Title: Canis lupus Carboxypeptidase B2 (CPB2)

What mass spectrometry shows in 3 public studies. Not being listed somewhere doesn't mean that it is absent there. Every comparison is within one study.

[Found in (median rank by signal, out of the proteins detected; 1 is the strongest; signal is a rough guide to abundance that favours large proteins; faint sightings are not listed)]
- blood plasma; no. 110 of 220 (1 study)
- cerebrospinal fluid; no. 410 of 1000 (1 study)

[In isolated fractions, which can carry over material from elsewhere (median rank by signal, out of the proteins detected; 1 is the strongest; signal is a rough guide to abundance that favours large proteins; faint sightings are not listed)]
- blood serum, depleted of abundant proteins; no. 96 of 370 (1 study)
- cerebrospinal fluid, SEC fraction 5; no. 300 of 1200 (1 study)
- cerebrospinal fluid, SEC fraction 4; no. 290 of 1100 (1 study)

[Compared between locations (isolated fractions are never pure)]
- pooled cerebrospinal fluid from dogs | SEC fraction 3 (EV-enriched) vs intact CSF | 3.3-fold lower (n=3)
- pooled cerebrospinal fluid from dogs | SEC fraction 3 vs SEC fraction 4 | 10-fold lower (n=3)
- pooled cerebrospinal fluid from dogs | SEC fraction 3 vs SEC fraction 5 | 6.9-fold lower (n=3)